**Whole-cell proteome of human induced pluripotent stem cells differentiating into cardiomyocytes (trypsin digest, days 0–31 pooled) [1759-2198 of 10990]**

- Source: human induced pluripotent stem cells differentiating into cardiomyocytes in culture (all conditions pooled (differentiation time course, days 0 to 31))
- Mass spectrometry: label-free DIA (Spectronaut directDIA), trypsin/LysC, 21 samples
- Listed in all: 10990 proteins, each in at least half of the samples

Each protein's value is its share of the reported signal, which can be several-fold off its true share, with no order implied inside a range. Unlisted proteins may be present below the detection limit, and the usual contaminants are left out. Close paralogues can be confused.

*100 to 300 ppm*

| symbol | description |
| --- | --- |
| ACOT13 | Acyl-coenzyme A thioesterase 13 |
| ACSS3 | Acyl-CoA synthetase short-chain family member 3, mitochondrial |
| AGL | Glycogen debranching enzyme |
| AKR1B1 | Aldo-keto reductase family 1 member B1 |
| ASH2L | Set1/Ash2 histone methyltransferase complex subunit ASH2 |
| ATP13A1 | Endoplasmic reticulum transmembrane helix translocase |
| BCCIP | BRCA2 and CDKN1A-interacting protein |
| BOP1 | Ribosome biogenesis protein BOP1 |
| BUD31 | Protein BUD31 homolog |
| CARS1 | Cysteine--tRNA ligase, cytoplasmic |
| CASP3 | Caspase-3 |
| CCDC124 | Coiled-coil domain-containing protein 124 |
| COLGALT1 | Procollagen galactosyltransferase 1 |
| CTSZ | Cathepsin Z |
| DCTN1 | Dynactin subunit 1 |
| DHX16 | Pre-mRNA-splicing factor ATP-dependent RNA helicase DHX16 |
| EHD4 | EH domain-containing protein 4 |
| EMC7 | Endoplasmic reticulum membrane protein complex subunit 7 |
| ETF1 | Eukaryotic peptide chain release factor subunit 1 |
| EXOSC4 | Exosome complex component RRP41 |
| EXOSC7 | Exosome complex component RRP42 |
| GJA1 | Gap junction alpha-1 protein |
| GNG10 | Guanine nucleotide-binding protein G(I)/G(S)/G(O) subunit gamma-10 |
| hCG_2043426 | RNA helicase |
| HINT1 | Adenosine 5'-monophosphoramidase HINT1 |
| IDE | Insulin-degrading enzyme |
| LAS1L | Ribosomal biogenesis protein LAS1L |
| MAGT1 | Dolichyl-diphosphooligosaccharide--protein glycosyltransferase subunit MAGT1 |
| MAPK1 | Mitogen-activated protein kinase 1 |
| MAT2B | Methionine adenosyltransferase 2 subunit beta |
| MFAP1 | Microfibrillar-associated protein 1 |
| MGST3 | Glutathione S-transferase 3, mitochondrial |
| MPST | 3-mercaptopyruvate sulfurtransferase |
| MRPL1 | Large ribosomal subunit protein uL1m |
| MRPL44 | Large ribosomal subunit protein mL44 |
| MRPL47 | Large ribosomal subunit protein uL29m |
| MYBPC3 | Myosin-binding protein C, cardiac-type |
| NAA50 | N-alpha-acetyltransferase 50 |
| NDUFA12 | NADH dehydrogenase [ubiquinone] 1 alpha subcomplex subunit 12 |
| NDUFS6 | NADH dehydrogenase [ubiquinone] iron-sulfur protein 6, mitochondrial |
| NELFCD | Negative elongation factor C/D |
| NGDN | Neuroguidin |
| NUDCD1 | NudC domain-containing protein 1 |
| PAPSS1 | Bifunctional 3'-phosphoadenosine 5'-phosphosulfate synthase 1 |
| PDE12 | 2',5'-phosphodiesterase 12 |
| PDK3 | [Pyruvate dehydrogenase (acetyl-transferring)] kinase isozyme 3, mitochondrial |
| PHF6 | PHD finger protein 6 |
| PICALM | Phosphatidylinositol-binding clathrin assembly protein |
| POFUT1 | GDP-fucose protein O-fucosyltransferase 1 |
| POGZ | Pogo transposable element with ZNF domain |
| PPIH | Peptidyl-prolyl cis-trans isomerase H |
| PPME1 | Protein phosphatase methylesterase 1 |
| PPP2R5D | Serine/threonine-protein phosphatase 2A 56 kDa regulatory subunit delta isoform |
| PRRC2C | Protein PRRC2C |
| PTAR1 | Protein prenyltransferase alpha subunit repeat-containing protein 1 |
| PUM3 | Pumilio homolog 3 |
| PWP2 | Periodic tryptophan protein 2 homolog |
| RAB5C | Ras-related protein Rab-5C |
| RNMT | mRNA cap guanine-N(7) methyltransferase |
| SALL2 | Sal-like protein 2 |
| SCPEP1 | Retinoid-inducible serine carboxypeptidase |
| SDF4 | 45 kDa calcium-binding protein |
| SEC23IP | SEC23-interacting protein |
| SFRP1 | Secreted frizzled-related protein 1 |
| SNX2 | Sorting nexin-2 |
| SPNS1 | Protein spinster homolog 1 |
| SUN1 | SUN domain-containing protein 1 |
| SUPT5H | Transcription elongation factor SPT5 |
| TARS2 | Threonine--tRNA ligase, mitochondrial |
| TBCB | Tubulin-folding cofactor B |
| TBRG4 | FAST kinase domain-containing protein 4 |
| THOC1 | THO complex subunit 1 |
| THOC2 | THO complex subunit 2 |
| TIMM9 | Mitochondrial import inner membrane translocase subunit Tim9 |
| TMEFF1 | Tomoregulin-1 |
| TSR1 | Pre-rRNA-processing protein TSR1 homolog |
| TXNRD1 | Thioredoxin reductase 1, cytoplasmic |
| UTP14A | U3 small nucleolar RNA-associated protein 14 homolog A |
| VMA21 | Vacuolar ATPase assembly integral membrane protein VMA21 |
| YLPM1 | YLP motif-containing protein 1 |

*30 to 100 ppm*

| gene | description |
| --- | --- |
| AAAS | Aladin |
| ABHD16A | Phosphatidylserine lipase ABHD16A |
| ACACA | Acetyl-CoA carboxylase 1 |
| ACAD9 | Complex I assembly factor ACAD9, mitochondrial |
| ACP2 | Lysosomal acid phosphatase |
| ACSF2 | Medium-chain acyl-CoA ligase ACSF2, mitochondrial |
| ACTR1B | Beta-centractin |
| ADSL | Adenylosuccinate lyase |
| AFG2A | ATPase family gene 2 protein homolog A |
| AGO1 | Protein argonaute-1 |
| AHCYL2 | Adenosylhomocysteinase 3 |
| AKAP8L | A-kinase anchor protein 8-like |
| ALCAM | CD166 antigen |
| AP3D1 | AP-3 complex subunit delta-1 |
| APLP2 | Amyloid beta precursor like protein 2 |
| AQR | RNA helicase aquarius |
| ARF5 | ADP-ribosylation factor 5 |
| ARHGAP1 | Rho GTPase-activating protein 1 |
| ARHGEF2 | Rho guanine nucleotide exchange factor 2 |
| ARSA | Arylsulfatase A |
| ASMTL | Probable bifunctional dTTP/UTP pyrophosphatase/methyltransferase protein |
| ATAD2B | ATPase family AAA domain-containing protein 2B |
| ATF7IP | Activating transcription factor 7-interacting protein 1 |
| ATL2 | Atlastin-2 |
| ATXN2L | Ataxin-2-like protein |
| AUH | Methylglutaconyl-CoA hydratase, mitochondrial |
| BCKDHB | 2-oxoisovalerate dehydrogenase subunit beta, mitochondrial |
| BCL2L13 | Bcl-2-like protein 13 |
| BEND3 | BEN domain-containing protein 3 |
| BLVRB | Flavin reductase (NADPH) |
| BPNT2 | Golgi-resident adenosine 3',5'-bisphosphate 3'-phosphatase |
| BST2 | Bone marrow stromal antigen 2 |
| CAMK2B | Calcium/calmodulin-dependent protein kinase type II subunit beta |
| CAP2 | Adenylyl cyclase-associated protein 2 |
| CCDC134 | Coiled-coil domain-containing protein 134 |
| CCNK | Cyclin-K |
| CDC73 | Parafibromin |
| CDIPT | CDP-diacylglycerol--inositol 3-phosphatidyltransferase |
| CDK9 | Cyclin-dependent kinase 9 |
| CDKAL1 | Threonylcarbamoyladenosine tRNA methylthiotransferase |
| CELF2 | CUGBP Elav-like family member 2 |
| CEPT1 | Choline/ethanolaminephosphotransferase 1 |
| CFDP1 | Craniofacial development protein 1 |
| CHCHD1 | Small ribosomal subunit protein mS37 |
| CHCHD4 | Mitochondrial intermembrane space import and assembly protein 40 |
| CHD2 | Chromodomain-helicase-DNA-binding protein 2 |
| CHLSN | Protein cholesin |
| CHMP4B | Charged multivesicular body protein 4b |
| CMC1 | COX assembly mitochondrial protein homolog |
| CMC2 | COX assembly mitochondrial protein 2 homolog |
| COA4 | Cytochrome c oxidase assembly factor 4 homolog, mitochondrial |
| COPS2 | COP9 signalosome complex subunit 2 |
| COPS5 | COP9 signalosome complex subunit 5 |
| CPSF4 | Cleavage and polyadenylation specificity factor subunit 4 |
| CRMP1 | Dihydropyrimidinase-related protein 1 |
| CRTAP | Cartilage-associated protein |
| CSNK1A1 | Casein kinase I isoform alpha |
| CSTB | Cystatin-B |
| CSTF1 | Cleavage stimulation factor subunit 1 |
| CSTF2T | Cleavage stimulation factor subunit 2 tau variant |
| CTCF | Transcriptional repressor CTCF |
| CTR9 | RNA polymerase-associated protein CTR9 homolog |
| CTSA | Lysosomal protective protein |
| CUL3 | Cullin-3 |
| CZIB | CXXC motif containing zinc binding protein |
| DBNL | Drebrin-like protein |
| DCAKD | Dephospho-CoA kinase domain-containing protein |
| DDX24 | ATP-dependent RNA helicase DDX24 |
| DERL1 | Derlin-1 |
| DIPK2A | Divergent protein kinase domain 2A |
| DIS3 | Exosome complex exonuclease RRP44 |
| DLG1 | Disks large homolog 1 |
| DNAJB1 | DnaJ homolog subfamily B member 1 |
| DNAJC3 | DnaJ homolog subfamily C member 3 |
| DNMT1 | DNA (cytosine-5)-methyltransferase 1 |
| DNTTIP2 | Deoxynucleotidyltransferase terminal-interacting protein 2 |
| DPP3 | Dipeptidyl peptidase 3 |
| DTYMK | Thymidylate kinase |
| DYNLT1 | Dynein light chain Tctex-type 1 |
| ECHDC3 | Enoyl-CoA hydratase domain-containing protein 3, mitochondrial |
| EEF1A2 | Elongation factor 1-alpha 2 |
| EIF1AY | Eukaryotic translation initiation factor 1A, Y-chromosomal |
| ELAC2 | Zinc phosphodiesterase ELAC protein 2 |
| EMG1 | Ribosomal RNA small subunit methyltransferase NEP1 |
| ENST00000371785_9 |  |
| ENST00000556710_1 |  |
| EPPK1 | Epiplakin |
| EPS15L1 | Epidermal growth factor receptor substrate 15-like 1 |
| ERBB2 | Receptor tyrosine-protein kinase erbB-2 |
| ERGIC1 | Endoplasmic reticulum-Golgi intermediate compartment protein 1 |
| ESD | S-formylglutathione hydrolase |
| ESYT2 | Extended synaptotagmin-2 |
| EXOC4 | Exocyst complex component 4 |
| EXOSC8 | Exosome complex component RRP43 |
| FADS2 | Acyl-CoA 6-desaturase |
| FAHD1 | Oxaloacetate tautomerase FAHD1, mitochondrial |
| FMR1 | Fragile X messenger ribonucleoprotein 1 |
| FYTTD1 | UAP56-interacting factor |
| G6PD | Glucose-6-phosphate 1-dehydrogenase |
| GALNT2 | Polypeptide N-acetylgalactosaminyltransferase 2 |
| GATAD2B | Transcriptional repressor p66-beta |
| GCA | Grancalcin |
| GEMIN5 | Gem-associated protein 5 |
| GHITM | Growth hormone-inducible transmembrane protein |
| GMFB | Glia maturation factor beta |
| GNG12 | Guanine nucleotide-binding protein G(I)/G(S)/G(O) subunit gamma-12 |
| GNG5 | Guanine nucleotide-binding protein G(I)/G(S)/G(O) subunit gamma-5 |
| GNPDA1 | Glucosamine-6-phosphate deaminase 1 |
| GPD2 | Glycerol-3-phosphate dehydrogenase, mitochondrial |
| GPX4 | Phospholipid hydroperoxide glutathione peroxidase GPX4 |
| GPX7 | Glutathione peroxidase 7 |
| GPX8 | Probable glutathione peroxidase 8 |
| GSTZ1 | Maleylacetoacetate isomerase |
| GTF3C2 | General transcription factor 3C polypeptide 2 |
| GTF3C4 | General transcription factor 3C polypeptide 4 |
| GTPBP1 | GTP-binding protein 1 |
| GUSB | Beta-glucuronidase |
| HACL1 | 2-hydroxyacyl-CoA lyase 1 |
| HAPLN1 | Hyaluronan and proteoglycan link protein 1 |
| HGS | Hepatocyte growth factor-regulated tyrosine kinase substrate |
| HIGD1A | HIG1 domain family member 1A, mitochondrial |
| HMGCS1 | Hydroxymethylglutaryl-CoA synthase, cytoplasmic |
| HPRT1 | Hypoxanthine-guanine phosphoribosyltransferase |
| HRC | Sarcoplasmic reticulum histidine-rich calcium-binding protein |
| HS2ST1 | Heparan sulfate 2-O-sulfotransferase 1 |
| HSBP1 | Heat shock factor-binding protein 1 |
| HSD17B8 | (3R)-3-hydroxyacyl-CoA dehydrogenase |
| HSPA13 | Heat shock 70 kDa protein 13 |
| IMP3 | U3 small nucleolar ribonucleoprotein protein IMP3 |
| INTS3 | Integrator complex subunit 3 |
| IQGAP2 | Ras GTPase-activating-like protein IQGAP2 |
| IST1 | IST1 homolog |
| ITGA5 | Integrin alpha-5 |
| ITGAV | Integrin alpha-V |
| ITGB5 | Integrin beta-5 |
| JPT1 | Jupiter microtubule associated homolog 1 |
| KDSR | 3-ketodihydrosphingosine reductase |
| KIF2A | Kinesin-like protein KIF2A |
| KLC1 | Kinesin light chain |
| KNOP1 | Lysine-rich nucleolar protein 1 |
| KPNA3 | Importin subunit alpha-4 |
| KRR1 | KRR1 small subunit processome component homolog |
| L2HGDH | L-2-hydroxyglutarate dehydrogenase, mitochondrial |
| LANCL1 | Glutathione S-transferase LANCL1 |
| LARP1 | La-related protein 1 |
| LEMD2 | LEM domain-containing protein 2 |
| LGALS3BP | Galectin-3-binding protein |
| LPP | Lipoma-preferred partner |
| LRBA | Lipopolysaccharide-responsive and beige-like anchor protein |
| LRWD1 | Leucine-rich repeat and WD repeat-containing protein 1 |
| LSM14A | Protein LSM14 homolog A |
| LYRM7 | Complex III assembly factor LYRM7 |
| MACROD1 | ADP-ribose glycohydrolase MACROD1 |
| MANBA | Beta-mannosidase |
| MAOA | Amine oxidase [flavin-containing] A |
| MAP1LC3B2 | Microtubule-associated protein 1 light chain 3 beta 2 |
| MAP1S | Microtubule-associated protein 1S |
| MAP2K6 | Dual specificity mitogen-activated protein kinase kinase 6 |
| MAZ | Myc-associated zinc finger protein |
| MBD3 | Methyl-CpG-binding domain protein 3 |
| MDC1 | Mediator of DNA damage checkpoint protein 1 |
| MECP2 | Methyl-CpG-binding protein 2 |
| MIA3 | Transport and Golgi organization protein 1 homolog |
| MIPEP | Mitochondrial intermediate peptidase |
| MMS19 | MMS19 nucleotide excision repair protein homolog |
| MOB4 | MOB-like protein phocein |
| MORF4L1 | Mortality factor 4-like protein 1 |
| MOV10 | Helicase MOV-10 |
| MRPL18 | Large ribosomal subunit protein uL18m |
| MRPL22 | Large ribosomal subunit protein uL22m |
| MRPL41 | Large ribosomal subunit protein mL41 |
| MRPL55 | Large ribosomal subunit protein mL55 |
| MRPS10 | Small ribosomal subunit protein uS10m |
| MRPS12 | Small ribosomal subunit protein uS12m |
| MRPS14 | Small ribosomal subunit protein uS14m |
| MRPS15 | Small ribosomal subunit protein uS15m |
| MRPS18B | Small ribosomal subunit protein mS40 |
| MRPS21 | Small ribosomal subunit protein bS21m |
| MRPS30 | Large ribosomal subunit protein mL65 |
| MSI2 | RNA-binding protein Musashi homolog 2 |
| MSTRG.10968.2_15 |  |
| MSTRG.21081.2_20 |  |
| MSTRG.660.34_1 |  |
| MSTRG.9751.2_14 |  |
| MT-ATP6 | ATP synthase F(0) complex subunit a |
| MTAP | S-methyl-5'-thioadenosine phosphorylase |
| MTARC1 | Mitochondrial amidoxime-reducing component 1 |
| MTO1 | 5-taurinomethyluridine-[tRNA] synthase subunit MTO1, mitochondrial |
| NACC1 | Nucleus accumbens-associated protein 1 |
| NAGLU | Alpha-N-acetylglucosaminidase |
| NARS2 | Asparaginyl-tRNA synthetase |
| NCKAP1 | Nck-associated protein 1 |
| NCOA5 | Nuclear receptor coactivator 5 |
| NDRG2 | Protein NDRG2 |
| NDUFA6 | NADH dehydrogenase [ubiquinone] 1 alpha subcomplex subunit 6 |
| NDUFAF4 | NADH dehydrogenase [ubiquinone] 1 alpha subcomplex assembly factor 4 |
| NDUFB7 | NADH dehydrogenase [ubiquinone] 1 beta subcomplex subunit 7 |
| NDUFC2 | NADH dehydrogenase [ubiquinone] 1 subunit C2 |
| NECTIN2 | Nectin-2 |
| NEDD8-MDP1 | Magnesium-dependent phosphatase 1 |
| NELFA | Negative elongation factor A |
| NID2 | Nidogen-2 |
| NIF3L1 | NIF3-like protein 1 |
| NLRP13 | NACHT, LRR and PYD domains-containing protein 13 |
| NLRP2 | NACHT, LRR and PYD domains-containing protein 2 |
| NOC3L | Nucleolar complex protein 3 homolog |
| NOC4L | Nucleolar complex protein 4 homolog |
| NOL6 | Nucleolar protein 6 |
| NOL7 | U3 small nucleolar RNA-associated protein NOL7 |
| NOP16 | Nucleolar protein 16 |
| NQO2 | Ribosyldihydronicotinamide dehydrogenase [quinone] |
| NRM | Nurim |
| NUDT11 | Diphosphoinositol polyphosphate phosphohydrolase 3-beta |
| NUP160 | Nucleoporin 160 |
| NUP85 | Nuclear pore complex protein Nup85 |
| NXN | Nucleoredoxin |
| OGT | UDP-N-acetylglucosamine--peptide N-acetylglucosaminyltransferase 110 kDa subunit |
| OSBPL8 | Oxysterol-binding protein-related protein 8 |
| PACSIN2 | Protein kinase C and casein kinase substrate in neurons protein 2 |
| PAK2 | Serine/threonine-protein kinase PAK 2 |
| PALM | Paralemmin-1 |
| PBDC1 | Protein PBDC1 |
| PBX1 | Pre-B-cell leukemia transcription factor 1 |
| PBXIP1 | Pre-B-cell leukemia transcription factor-interacting protein 1 |
| PCM1 | Pericentriolar material 1 protein |
| PDPR | Pyruvate dehydrogenase phosphatase regulatory subunit, mitochondrial |
| PDXDC1 | Pyridoxal-dependent decarboxylase domain-containing protein 1 |
| PEPD | Xaa-Pro dipeptidase |
| PEX14 | Peroxisomal membrane protein PEX14 |
| PEX6 | Peroxisomal ATPase PEX6 |
| PFDN4 | Prefoldin subunit 4 |
| PGLS | 6-phosphogluconolactonase |
| PGM3 | Phosphoacetylglucosamine mutase |
| PHIP | PH-interacting protein |
| PHLPP1 | PH domain leucine-rich repeat-containing protein phosphatase 1 |
| PIGS | GPI-anchor transamidase component PIGS |
| PIN1 | Peptidyl-prolyl cis-trans isomerase NIMA-interacting 1 |
| PIN4 | Peptidyl-prolyl cis-trans isomerase NIMA-interacting 4 |
| PITPNB | Phosphatidylinositol transfer protein beta isoform |
| PITRM1 | Presequence protease, mitochondrial |
| PLCG1 | 1-phosphatidylinositol 4,5-bisphosphate phosphodiesterase gamma-1 |
| PLRG1 | Pleiotropic regulator 1 |
| PNKD | Probable thioesterase PNKD |
| POLD1 | DNA polymerase |
| POLDIP2 | Polymerase delta-interacting protein 2 |
| POLR1A | DNA-directed RNA polymerase I subunit RPA1 |
| POLR1C | DNA-directed RNA polymerases I and III subunit RPAC1 |
| POLR2H | DNA-directed RNA polymerases I, II, and III subunit RPABC3 |
| PPP1R8 | Nuclear inhibitor of protein phosphatase 1 |
| PPP2R2A | Serine/threonine-protein phosphatase 2A 55 kDa regulatory subunit B alpha isoform |
| PPP5C | Serine/threonine-protein phosphatase 5 |
| PQBP1 | Polyglutamine-binding protein 1 |
| PRKAR1A | cAMP-dependent protein kinase type I-alpha regulatory subunit |
| PRKAR2A | cAMP-dependent protein kinase type II-alpha regulatory subunit |
| PRKRA | Interferon-inducible double-stranded RNA-dependent protein kinase activator A |
| PRPF38A | Pre-mRNA-splicing factor 38A |
| PRPSAP2 | Phosphoribosyl pyrophosphate synthase-associated protein 2 |
| PRRC2A | Protein PRRC2A |
| PSMA2 | Proteasome subunit alpha type-2 |
| PSMB4 | Proteasome subunit beta type-4 |
| PTGES2 | Prostaglandin E synthase 2 |
| PUS1 | Pseudouridylate synthase 1 homolog |
| RAB3GAP2 | Rab3 GTPase-activating protein non-catalytic subunit |
| RAB5B | Ras-related protein Rab-5B |
| RAB8B | Ras-related protein Rab-8B |
| RAP1A | Ras-related protein Rap-1A |
| RBM12B | RNA-binding protein 12B |
| RBM28 | RNA-binding protein 28 |
| RBM5 | RNA-binding protein 5 |
| RCL1 | RNA 3'-terminal phosphate cyclase-like protein |
| RCOR2 | REST corepressor 2 |
| RHOG | Rho-related GTP-binding protein RhoG |
| RIDA | 2-iminobutanoate/2-iminopropanoate deaminase |
| RIF1 | Telomere-associated protein RIF1 |
| RIOX1 | Ribosomal oxygenase 1 |
| RNPEP | Aminopeptidase B |
| RO60 | RNA-binding protein RO60 |
| ROR1 | Inactive tyrosine-protein kinase transmembrane receptor ROR1 |
| RPL7L1 | Ribosomal protein uL30-like |
| RRP1 | Ribosomal RNA processing protein 1 homolog A |
| RRP15 | RRP15-like protein |
| RSF1 | Remodeling and spacing factor 1 |
| S100A10 | Protein S100-A10 |
| SAP130 | Histone deacetylase complex subunit SAP130 |
| SCAMP1 | Secretory carrier-associated membrane protein 1 |
| SCAMP3 | Secretory carrier-associated membrane protein 3 |
| SCO1 | Protein SCO1 homolog, mitochondrial |
| SELENOF | Selenoprotein F |
| SELENOH | Selenoprotein H |
| SEPTIN10 | Septin 10 |
| SERPINB6 | Serpin B6 |
| SERPINE2 | Glia-derived nexin |
| SH3BGRL | Adapter SH3BGRL |
| SH3BGRL3 | SH3 domain-binding glutamic acid-rich-like protein 3 |
| SH3GL1 | Endophilin-A2 |
| SIN3A | Paired amphipathic helix protein Sin3a |
| SKIC2 | Superkiller complex protein 2 |
| SLC25A22 | Mitochondrial glutamate carrier 1 |
| SLC7A5 | Solute carrier family 7 member 5 |
| SMARCC2 | SWI/SNF complex subunit SMARCC2 |
| SMARCD2 | SWI/SNF-related matrix-associated actin-dependent regulator of chromatin subfamily D member 2 |
| SMCHD1 | Structural maintenance of chromosomes flexible hinge domain-containing protein 1 |
| SMIM20 | Small integral membrane protein 20 |
| SMNDC1 | Survival of motor neuron-related-splicing factor 30 |
| SNAP23 | Synaptosomal-associated protein 23 |
| SNX1 | Sorting nexin-1 |
| SPAG7 | Sperm-associated antigen 7 |
| SPART | Spartin |
| SREK1 | Splicing regulatory glutamine/lysine-rich protein 1 |
| SRPRA | Signal recognition particle receptor subunit alpha |
| STAU2 | Double-stranded RNA-binding protein Staufen homolog 2 |
| SYNJ2BP-COX16 | Cytochrome c oxidase assembly protein COX16 homolog, mitochondrial |
| TBL1XR1 | F-box-like/WD repeat-containing protein TBL1XR1 |
| TBL2 | Transducin beta like 2 |
| THOC5 | THO complex subunit 5 |
| TIMM17B | Mitochondrial import inner membrane translocase subunit Tim17-B |
| TJP2 | Tight junction protein 2 |
| TLN2 | Talin-2 |
| TMED1 | Transmembrane emp24 domain-containing protein 1 |
| TMEM41B | Transmembrane protein 41B |
| TMEM97 | Sigma intracellular receptor 2 |
| TNKS1BP1 | 182 kDa tankyrase-1-binding protein |
| TOMM20 | Mitochondrial import receptor subunit TOM20 homolog |
| TOMM34 | Mitochondrial import receptor subunit TOM34 |
| TRAPPC3 | Trafficking protein particle complex subunit 3 |
| TRIP12 |  |
| TSPAN6 | Tetraspanin-6 |
| TUBG1 | Tubulin gamma-1 chain |
| UBA3 | NEDD8-activating enzyme E1 catalytic subunit |
| UBAC2 | Ubiquitin-associated domain-containing protein 2 |
| UBE2E3 | Ubiquitin-conjugating enzyme E2 E3 |
| UBE3C | Ubiquitin-protein ligase E3C |
| UBQLN4 | Ubiquilin-4 |
| UBR4 | E3 ubiquitin-protein ligase UBR4 |
| UCHL3 | Ubiquitin carboxyl-terminal hydrolase isozyme L3 |
| UFL1 | E3 UFM1-protein ligase 1 |
| UFM1 | Ubiquitin-fold modifier 1 |
| UNC45A | Protein unc-45 homolog A |
| UPF1 | Regulator of nonsense transcripts 1 |
| UQCC2 | Ubiquinol-cytochrome c reductase complex assembly factor 2 |
| UROD | Uroporphyrinogen decarboxylase |
| USP28 | Ubiquitin carboxyl-terminal hydrolase 28 |
| USP9X | ubiquitinyl hydrolase 1 |
| UTP15 | U3 small nucleolar RNA-associated protein 15 homolog |
| UTP18 | U3 small nucleolar RNA-associated protein 18 homolog |
| UTRN | Utrophin |
| VAMP2 | Vesicle-associated membrane protein 2 |
| VKORC1 | Vitamin K epoxide reductase complex subunit 1 |
| VSNL1 | Visinin-like protein 1 |
| VTA1 | Vacuolar protein sorting-associated protein VTA1 homolog |
| WDR12 | Ribosome biogenesis protein WDR12 |
| WDR33 | pre-mRNA 3' end processing protein WDR33 |
| WDR5 | WD repeat-containing protein 5 |
| WDR77 | Methylosome protein WDR77 |
| YTHDF2 | YTH domain-containing family protein 2 |
| ZC3H18 | Zinc finger CCCH-type containing 18 |
| ZC3HAV1 | Zinc finger CCCH-type containing, antiviral 1 |
| ZCCHC8 | Zinc finger CCHC domain-containing protein 8 |
| ZFR | Zinc finger RNA-binding protein |
| ZMYM3 | Zinc finger MYM-type protein 3 |